MSMEG_4313 – Glyoxalase/bleomycin resistance protein/dioxygenase in Mycolicibacterium smegmatis

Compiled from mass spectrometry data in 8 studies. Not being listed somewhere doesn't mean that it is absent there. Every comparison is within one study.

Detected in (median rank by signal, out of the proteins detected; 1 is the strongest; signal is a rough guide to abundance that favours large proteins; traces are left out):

  cultured cells: no. 250 of 2800 (7 studies, 40 to 2000)

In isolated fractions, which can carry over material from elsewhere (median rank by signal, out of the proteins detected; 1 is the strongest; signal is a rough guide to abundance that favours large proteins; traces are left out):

  cultured cells, soluble fraction: no. 460 of 1600 (1 study)

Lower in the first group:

  zinc-limited vs zinc-replete medium, in Mycolicibacterium smegmatis mc2155 wild-type cultures: 9.6× (n=3)